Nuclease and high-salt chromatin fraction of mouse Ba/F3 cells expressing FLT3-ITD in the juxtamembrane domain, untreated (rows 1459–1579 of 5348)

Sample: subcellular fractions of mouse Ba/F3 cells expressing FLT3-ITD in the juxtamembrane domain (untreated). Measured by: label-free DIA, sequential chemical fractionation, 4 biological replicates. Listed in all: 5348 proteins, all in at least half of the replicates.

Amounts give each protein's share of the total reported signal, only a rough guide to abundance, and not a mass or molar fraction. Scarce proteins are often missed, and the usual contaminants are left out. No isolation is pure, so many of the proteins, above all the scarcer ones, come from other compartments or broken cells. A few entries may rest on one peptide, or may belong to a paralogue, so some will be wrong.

{"symbol": "Rprd1a", "accession": "Q8VDS4", "description": "Regulation of nuclear pre-mRNA domain-containing protein 1A", "abundance (ppm)": 61, "annotated_in": "nucleus"}
{"symbol": "Cebpd", "accession": "Q00322", "description": "CCAAT/enhancer-binding protein delta", "abundance (ppm)": 61, "annotated_in": "nucleus"}
{"symbol": "Larp4", "accession": "Q8BWW4", "description": "La-related protein 4", "abundance (ppm)": 61, "annotated_in": "cytoplasm and stress granule"}
{"symbol": "Dock8", "accession": "Q8C147", "description": "Dedicator of cytokinesis protein 8", "abundance (ppm)": 61, "annotated_in": "cytoplasm and cell membrane"}
{"symbol": "Lcp1", "accession": "Q61233", "description": "Plastin-2", "abundance (ppm)": 61, "annotated_in": "cytoplasm and cytoskeleton"}
{"symbol": "Dnttip1", "accession": "Q99LB0", "description": "Deoxynucleotidyltransferase terminal-interacting protein 1", "abundance (ppm)": 61, "annotated_in": "nucleus"}
{"symbol": "Ndufa1", "accession": "O35683", "description": "NADH dehydrogenase [ubiquinone] 1 alpha subcomplex subunit 1", "abundance (ppm)": 61, "annotated_in": "mitochondrion"}
{"symbol": "Gtf2h5", "accession": "Q8K2X8", "description": "General transcription factor IIH subunit 5", "abundance (ppm)": 61, "annotated_in": "nucleus and cytoplasm"}
{"symbol": "Terf2ip", "accession": "Q91VL8", "description": "Telomeric repeat-binding factor 2-interacting protein 1", "abundance (ppm)": 61, "annotated_in": "nucleus and cytoplasm"}
{"symbol": "Pex14", "accession": "Q9R0A0", "description": "Peroxisomal membrane protein PEX14", "abundance (ppm)": 61, "annotated_in": "peroxisome"}
{"symbol": "Drg1", "accession": "P32233", "description": "Developmentally-regulated GTP-binding protein 1", "abundance (ppm)": 61, "annotated_in": "nucleus and cytoplasm"}
{"symbol": "Zcchc10", "accession": "Q9CX48", "description": "Zinc finger CCHC domain-containing protein 10", "abundance (ppm)": 61, "annotated_in": ""}
{"symbol": "Fam111a", "accession": "Q9D2L9", "description": "Serine protease FAM111A", "abundance (ppm)": 61, "annotated_in": "nucleus and chromosome"}
{"symbol": "Tmx3", "accession": "Q8BXZ1", "description": "Protein disulfide-isomerase TMX3", "abundance (ppm)": 61, "annotated_in": "endoplasmic reticulum"}
{"symbol": "Atp5me", "accession": "Q06185", "description": "ATP synthase F(0) complex subunit e, mitochondrial", "abundance (ppm)": 60, "annotated_in": "mitochondrion"}
{"symbol": "Utp4", "accession": "Q8R2N2", "description": "U3 small nucleolar RNA-associated protein 4 homolog", "abundance (ppm)": 60, "annotated_in": "nucleus and nucleolus"}
{"symbol": "Srpk1", "accession": "O70551", "description": "SRSF protein kinase 1", "abundance (ppm)": 60, "annotated_in": "cytoplasm and nucleus"}
{"symbol": "Oxa1l", "accession": "Q8BGA9", "description": "Mitochondrial inner membrane protein OXA1L", "abundance (ppm)": 60, "annotated_in": "mitochondrion"}
{"symbol": "Syne3", "accession": "Q4FZC9", "description": "Nesprin-3", "abundance (ppm)": 60, "annotated_in": "nucleus and rough endoplasmic reticulum"}
{"symbol": "Ufd1", "accession": "P70362", "description": "Ubiquitin recognition factor in ER-associated degradation protein 1", "abundance (ppm)": 60, "annotated_in": "nucleus and cytoplasm"}
{"symbol": "Slc25a12", "accession": "Q8BH59", "description": "Electrogenic aspartate/glutamate antiporter SLC25A12, mitochondrial", "abundance (ppm)": 60, "annotated_in": "mitochondrion"}
{"symbol": "Exosc7", "accession": "Q9D0M0", "description": "Exosome complex exonuclease RRP42", "abundance (ppm)": 60, "annotated_in": "nucleus and nucleolus"}
{"symbol": "Mrpl4", "accession": "Q9DCU6", "description": "Large ribosomal subunit protein uL4m", "abundance (ppm)": 60, "annotated_in": "mitochondrion"}
{"symbol": "Aimp1", "accession": "P31230", "description": "Aminoacyl tRNA synthase complex-interacting multifunctional protein 1", "abundance (ppm)": 60, "annotated_in": "nucleus and cytoplasm"}
{"symbol": "Med1", "accession": "Q925J9", "description": "Mediator of RNA polymerase II transcription subunit 1", "abundance (ppm)": 60, "annotated_in": "nucleus"}
{"symbol": "Cmss1", "accession": "Q9CZT6", "description": "Protein CMSS1", "abundance (ppm)": 60, "annotated_in": ""}
{"symbol": "Lamtor5", "accession": "Q9D1L9", "description": "Ragulator complex protein LAMTOR5", "abundance (ppm)": 60, "annotated_in": "lysosome and cytoplasm"}
{"symbol": "Fam98a", "accession": "Q3TJZ6", "description": "Protein FAM98A", "abundance (ppm)": 60, "annotated_in": ""}
{"symbol": "Prrc2a", "accession": "Q7TSC1", "description": "Protein PRRC2A", "abundance (ppm)": 60, "annotated_in": "cytoplasm and nucleus"}
{"symbol": "Fam76b", "accession": "Q80XP8", "description": "Protein FAM76B", "abundance (ppm)": 60, "annotated_in": "nucleus"}
{"symbol": "Praf2", "accession": "Q9JIG8", "description": "PRA1 family protein 2", "abundance (ppm)": 60, "annotated_in": "endosome membrane"}
{"symbol": "Exosc6", "accession": "Q8BTW3", "description": "Exosome complex component MTR3", "abundance (ppm)": 60, "annotated_in": "cytoplasm and nucleus"}
{"symbol": "Mrpl23", "accession": "O35972", "description": "Large ribosomal subunit protein uL23m", "abundance (ppm)": 60, "annotated_in": "mitochondrion"}
{"symbol": "Uchl5", "accession": "Q9WUP7", "description": "Ubiquitin carboxyl-terminal hydrolase isozyme L5", "abundance (ppm)": 60, "annotated_in": "cytoplasm and nucleus"}
{"symbol": "Chd1", "accession": "P40201", "description": "Chromodomain-helicase-DNA-binding protein 1", "abundance (ppm)": 59, "annotated_in": "nucleus and cytoplasm"}
{"symbol": "Taf6", "accession": "Q62311", "description": "Transcription initiation factor TFIID subunit 6", "abundance (ppm)": 59, "annotated_in": "nucleus"}
{"symbol": "Rars2", "accession": "Q3U186", "description": "Probable arginine--tRNA ligase, mitochondrial", "abundance (ppm)": 59, "annotated_in": "mitochondrion"}
{"symbol": "Sco2", "accession": "Q8VCL2", "description": "Protein SCO2 homolog, mitochondrial", "abundance (ppm)": 59, "annotated_in": "mitochondrion"}
{"symbol": "Grb2", "accession": "Q60631", "description": "Growth factor receptor-bound protein 2", "abundance (ppm)": 59, "annotated_in": "nucleus and cytoplasm"}
{"symbol": "Pcnp", "accession": "Q6P8I4", "description": "PEST proteolytic signal-containing nuclear protein", "abundance (ppm)": 59, "annotated_in": "nucleus"}
{"symbol": "Tmed2", "accession": "Q9R0Q3", "description": "Transmembrane emp24 domain-containing protein 2", "abundance (ppm)": 59, "annotated_in": "cytoplasmic vesicle membrane and cytoplasmic vesicle"}
{"symbol": "Aup1", "accession": "P70295", "description": "Lipid droplet-regulating VLDL assembly factor AUP1", "abundance (ppm)": 59, "annotated_in": "endoplasmic reticulum and lipid droplet"}
{"symbol": "Dhx38", "accession": "Dhx38", "description": "", "abundance (ppm)": 59, "annotated_in": ""}
{"symbol": "Dnajc2", "accession": "P54103", "description": "DnaJ homolog subfamily C member 2", "abundance (ppm)": 59, "annotated_in": "nucleus and cytoplasm"}
{"symbol": "Mbnl1", "accession": "Q9JKP5", "description": "Muscleblind-like protein 1", "abundance (ppm)": 59, "annotated_in": "nucleus and cytoplasm"}
{"symbol": "Mrps36", "accession": "Mrps36", "description": "", "abundance (ppm)": 59, "annotated_in": ""}
{"symbol": "Zfp512b", "accession": "Zfp512b", "description": "Zinc finger protein 512B", "abundance (ppm)": 59, "annotated_in": ""}
{"symbol": "Fermt3", "accession": "Q8K1B8", "description": "Fermitin family homolog 3", "abundance (ppm)": 59, "annotated_in": "cell projection and podosome"}
{"symbol": "Prmt1", "accession": "Q9JIF0", "description": "Protein arginine N-methyltransferase 1", "abundance (ppm)": 59, "annotated_in": "nucleus and nucleoplasm"}
{"symbol": "Mcts1", "accession": "Q9DB27", "description": "Malignant T-cell-amplified sequence 1", "abundance (ppm)": 59, "annotated_in": "cytoplasm"}
{"symbol": "Abce1", "accession": "P61222", "description": "ATP-binding cassette sub-family E member 1", "abundance (ppm)": 59, "annotated_in": "cytoplasm and mitochondrion"}
{"symbol": "Pdcd10", "accession": "Q8VE70", "description": "Programmed cell death protein 10", "abundance (ppm)": 59, "annotated_in": "cytoplasm and Golgi"}
{"symbol": "Nol10", "accession": "Q5RJG1", "description": "Nucleolar protein 10", "abundance (ppm)": 58, "annotated_in": "nucleus and nucleolus"}
{"symbol": "Gata2", "accession": "O09100", "description": "Endothelial transcription factor GATA-2", "abundance (ppm)": 58, "annotated_in": "nucleus"}
{"symbol": "Atrx", "accession": "Q61687", "description": "Transcriptional regulator ATRX", "abundance (ppm)": 58, "annotated_in": "nucleus and chromosome"}
{"symbol": "Phf10", "accession": "Q9D8M7", "description": "PHD finger protein 10", "abundance (ppm)": 58, "annotated_in": "nucleus"}
{"symbol": "Cir1", "accession": "Q9DA19", "description": "Corepressor interacting with RBPJ 1", "abundance (ppm)": 58, "annotated_in": "nucleus and cytoplasm"}
{"symbol": "Srp68", "accession": "Q8BMA6", "description": "Signal recognition particle subunit SRP68", "abundance (ppm)": 58, "annotated_in": "cytoplasm and nucleus"}
{"symbol": "Eif4h", "accession": "Q9WUK2", "description": "Eukaryotic translation initiation factor 4H", "abundance (ppm)": 58, "annotated_in": "cytoplasm and perinuclear region"}
{"symbol": "Taf9", "accession": "Q8VI33", "description": "Transcription initiation factor TFIID subunit 9", "abundance (ppm)": 58, "annotated_in": "nucleus"}
{"symbol": "Mrpl58", "accession": "Q8R035", "description": "Large ribosomal subunit protein mL62", "abundance (ppm)": 58, "annotated_in": "mitochondrion"}
{"symbol": "Zmynd11", "accession": "Q8R5C8", "description": "Zinc finger MYND domain-containing protein 11", "abundance (ppm)": 58, "annotated_in": "nucleus and chromosome"}
{"symbol": "Naa15", "accession": "Q80UM3", "description": "N-alpha-acetyltransferase 15, NatA auxiliary subunit", "abundance (ppm)": 58, "annotated_in": "cytoplasm and nucleus"}
{"symbol": "Msh6", "accession": "P54276", "description": "DNA mismatch repair protein Msh6", "abundance (ppm)": 58, "annotated_in": "nucleus and chromosome"}
{"symbol": "Ywhaz", "accession": "P63101", "description": "14-3-3 protein zeta/delta", "abundance (ppm)": 58, "annotated_in": "cytoplasm and melanosome"}
{"symbol": "Clpb", "accession": "Q60649", "description": "Mitochondrial disaggregase", "abundance (ppm)": 58, "annotated_in": "mitochondrion"}
{"symbol": "Auh", "accession": "Q9JLZ3", "description": "Methylglutaconyl-CoA hydratase, mitochondrial", "abundance (ppm)": 58, "annotated_in": "mitochondrion"}
{"symbol": "Romo1", "accession": "P60603", "description": "Reactive oxygen species modulator 1", "abundance (ppm)": 58, "annotated_in": "mitochondrion"}
{"symbol": "Ctbp2", "accession": "P56546", "description": "C-terminal-binding protein 2", "abundance (ppm)": 58, "annotated_in": "nucleus and synapse"}
{"symbol": "Mrpl37", "accession": "Q921S7", "description": "Large ribosomal subunit protein mL37", "abundance (ppm)": 58, "annotated_in": "mitochondrion"}
{"symbol": "Ints11", "accession": "Q9CWS4", "description": "Integrator complex subunit 11", "abundance (ppm)": 58, "annotated_in": "nucleus and cytoplasm"}
{"symbol": "Bcl7b", "accession": "Q921K9", "description": "B-cell CLL/lymphoma 7 protein family member B", "abundance (ppm)": 58, "annotated_in": ""}
{"symbol": "Atf2", "accession": "P16951", "description": "Cyclic AMP-dependent transcription factor ATF-2", "abundance (ppm)": 58, "annotated_in": "nucleus and cytoplasm"}
{"symbol": "Kdm4c", "accession": "Q8VCD7", "description": "Lysine-specific demethylase 4C", "abundance (ppm)": 58, "annotated_in": "nucleus"}
{"symbol": "Psmb1", "accession": "O09061", "description": "Proteasome subunit beta type-1", "abundance (ppm)": 58, "annotated_in": "cytoplasm and nucleus"}
{"symbol": "Sipa1l1", "accession": "Q8C0T5", "description": "Signal-induced proliferation-associated 1-like protein 1", "abundance (ppm)": 58, "annotated_in": "cytoplasm and cytoskeleton"}
{"symbol": "Ociad1", "accession": "Q9CRD0", "description": "OCIA domain-containing protein 1", "abundance (ppm)": 58, "annotated_in": "endosome"}
{"symbol": "Txnrd2", "accession": "Q9JLT4", "description": "Thioredoxin reductase 2, mitochondrial", "abundance (ppm)": 57, "annotated_in": "mitochondrion"}
{"symbol": "Cwc25", "accession": "Q9DBF7", "description": "Pre-mRNA-splicing factor CWC25 homolog", "abundance (ppm)": 57, "annotated_in": "nucleus"}
{"symbol": "Polr1d", "accession": "P97304", "description": "DNA-directed RNA polymerases I and III subunit RPAC2", "abundance (ppm)": 57, "annotated_in": "nucleus and nucleolus"}
{"symbol": "Ppil2", "accession": "Q9D787", "description": "RING-type E3 ubiquitin-protein ligase PPIL2", "abundance (ppm)": 57, "annotated_in": "nucleus"}
{"symbol": "Morf4l2", "accession": "Q9R0Q4", "description": "Mortality factor 4-like protein 2", "abundance (ppm)": 57, "annotated_in": "nucleus"}
{"symbol": "Tpi1", "accession": "P17751", "description": "Triosephosphate isomerase", "abundance (ppm)": 57, "annotated_in": "cytoplasm"}
{"symbol": "Rsbn1l", "accession": "Rsbn1l", "description": "", "abundance (ppm)": 57, "annotated_in": ""}
{"symbol": "Bms1", "accession": "Bms1", "description": "", "abundance (ppm)": 57, "annotated_in": ""}
{"symbol": "Scin", "accession": "Q60604", "description": "Scinderin", "abundance (ppm)": 57, "annotated_in": "cytoplasm and cytoskeleton"}
{"symbol": "Fkbp3", "accession": "Q62446", "description": "Peptidyl-prolyl cis-trans isomerase FKBP3", "abundance (ppm)": 57, "annotated_in": "nucleus"}
{"symbol": "Copb2", "accession": "O55029", "description": "Coatomer subunit beta'", "abundance (ppm)": 57, "annotated_in": "cytoplasm and cytosol"}
{"symbol": "Slc35b2", "accession": "Q91ZN5", "description": "Adenosine 3'-phospho 5'-phosphosulfate transporter 1", "abundance (ppm)": 57, "annotated_in": "Golgi"}
{"symbol": "Cul1", "accession": "Q9WTX6", "description": "Cullin-1", "abundance (ppm)": 57, "annotated_in": ""}
{"symbol": "Ak3", "accession": "Q9WTP7", "description": "GTP:AMP phosphotransferase AK3, mitochondrial", "abundance (ppm)": 57, "annotated_in": "mitochondrion"}
{"symbol": "Zfp384", "accession": "Zfp384", "description": "", "abundance (ppm)": 57, "annotated_in": ""}
{"symbol": "Xrcc1", "accession": "Q60596", "description": "DNA repair protein XRCC1", "abundance (ppm)": 56, "annotated_in": "nucleus and chromosome"}
{"symbol": "Tap2", "accession": "P36371", "description": "Antigen peptide transporter 2", "abundance (ppm)": 56, "annotated_in": "endoplasmic reticulum"}
{"symbol": "Maff", "accession": "O54791", "description": "Transcription factor MafF", "abundance (ppm)": 56, "annotated_in": "nucleus"}
{"symbol": "Mrpl34", "accession": "Q99N91", "description": "Large ribosomal subunit protein bL34m", "abundance (ppm)": 56, "annotated_in": "mitochondrion"}
{"symbol": "Fnbp4", "accession": "Q6ZQ03", "description": "Formin-binding protein 4", "abundance (ppm)": 56, "annotated_in": ""}
{"symbol": "Strap", "accession": "Q9Z1Z2", "description": "Serine-threonine kinase receptor-associated protein", "abundance (ppm)": 56, "annotated_in": "cytoplasm and nucleus"}
{"symbol": "Samd1", "accession": "D3YXK1", "description": "Sterile alpha motif domain-containing protein 1", "abundance (ppm)": 56, "annotated_in": "nucleus and chromosome"}
{"symbol": "Sqle", "accession": "P52019", "description": "Squalene monooxygenase", "abundance (ppm)": 56, "annotated_in": "microsome membrane and endoplasmic reticulum"}
{"symbol": "Diexf", "accession": "Diexf", "description": "", "abundance (ppm)": 56, "annotated_in": ""}
{"symbol": "Alg5", "accession": "Q9DB25", "description": "Dolichyl-phosphate beta-glucosyltransferase", "abundance (ppm)": 56, "annotated_in": "endoplasmic reticulum"}
{"symbol": "Ap2a1", "accession": "P17426", "description": "AP-2 complex subunit alpha-1", "abundance (ppm)": 56, "annotated_in": "cell membrane and membrane"}
{"symbol": "Esco2", "accession": "Q8CIB9", "description": "N-acetyltransferase ESCO2", "abundance (ppm)": 56, "annotated_in": "nucleus and chromosome"}
{"symbol": "Kdm3b", "accession": "Q6ZPY7", "description": "Lysine-specific demethylase 3B", "abundance (ppm)": 55, "annotated_in": "nucleus"}
{"symbol": "Wdr3", "accession": "Q8BHB4", "description": "WD repeat-containing protein 3", "abundance (ppm)": 55, "annotated_in": "nucleus and nucleolus"}
{"symbol": "Kars", "accession": "Kars", "description": "", "abundance (ppm)": 55, "annotated_in": ""}
{"symbol": "Dock2", "accession": "Q8C3J5", "description": "Dedicator of cytokinesis protein 2", "abundance (ppm)": 55, "annotated_in": "endomembrane system and cytoplasm"}
{"symbol": "Zc3h15", "accession": "Q3TIV5", "description": "Zinc finger CCCH domain-containing protein 15", "abundance (ppm)": 55, "annotated_in": "cytoplasm and nucleus"}
{"symbol": "Stx12", "accession": "Q9ER00", "description": "Syntaxin-12", "abundance (ppm)": 55, "annotated_in": "endosome membrane and Golgi"}
{"symbol": "Hs2st1", "accession": "Q8R3H7", "description": "Heparan sulfate 2-O-sulfotransferase 1", "abundance (ppm)": 55, "annotated_in": "Golgi"}
{"symbol": "Rab6a", "accession": "P35279", "description": "Ras-related protein Rab-6A", "abundance (ppm)": 55, "annotated_in": "Golgi and cytoplasmic vesicle"}
{"symbol": "Cstf2t", "accession": "Q8C7E9", "description": "Cleavage stimulation factor subunit 2 tau variant", "abundance (ppm)": 55, "annotated_in": "nucleus"}
{"symbol": "Nol8", "accession": "Q3UHX0", "description": "Nucleolar protein 8", "abundance (ppm)": 55, "annotated_in": "nucleus and nucleolus"}
{"symbol": "Mcat", "accession": "Q8R3F5", "description": "Malonyl-CoA-acyl carrier protein transacylase, mitochondrial", "abundance (ppm)": 55, "annotated_in": "mitochondrion"}
{"symbol": "Bop1", "accession": "P97452", "description": "Ribosome biogenesis protein BOP1", "abundance (ppm)": 55, "annotated_in": "nucleus and nucleolus"}
{"symbol": "Ktn1", "accession": "Q61595", "description": "Kinectin", "abundance (ppm)": 55, "annotated_in": "endoplasmic reticulum"}
{"symbol": "Hacd3", "accession": "Q8K2C9", "description": "Very-long-chain (3R)-3-hydroxyacyl-CoA dehydratase 3", "abundance (ppm)": 55, "annotated_in": "endoplasmic reticulum"}
{"symbol": "Slu7", "accession": "Q8BHJ9", "description": "Pre-mRNA-splicing factor SLU7", "abundance (ppm)": 55, "annotated_in": "nucleus and cytoplasm"}
{"symbol": "Ptcd3", "accession": "Q14C51", "description": "Small ribosomal subunit protein mS39", "abundance (ppm)": 55, "annotated_in": "mitochondrion"}
{"symbol": "Phf8", "accession": "Q80TJ7", "description": "Histone lysine demethylase PHF8", "abundance (ppm)": 55, "annotated_in": "nucleus and nucleolus"}